Title: Caenorhabditis elegans CELE_T01H8.2 (Serine racemase)

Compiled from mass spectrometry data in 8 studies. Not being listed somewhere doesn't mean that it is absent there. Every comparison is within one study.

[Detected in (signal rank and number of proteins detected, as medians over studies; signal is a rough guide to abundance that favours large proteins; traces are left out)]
whole body	no. 1400 of 5100 (2 studies, 150 to 2600)
young adult	no. 2500 of 5200 (2 studies, 2200 to 2800)
dauer larva	no. 2000 of 3100 (1 study)
larva	no. 2200 of 3300 (1 study)
whole organism	no. 2500 of 4100 (2 studies, 2400 to 2500)

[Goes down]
UV-B (60 mJ/cm2, 6 h) vs mock treatment, in whole L1 larvae of Caenorhabditis elegans (wild type N2): 1.9x (n=5)
UV-B (60 mJ/cm2, 6 h) vs mock treatment, in whole L1 larvae of Caenorhabditis elegans lin-52(n771) mutants: 1.7x (n=5)
adult day 12 vs adult day 2, both control RNAi, in whole adult Caenorhabditis elegans worms fed E. coli HT115: 2.9x (n=5)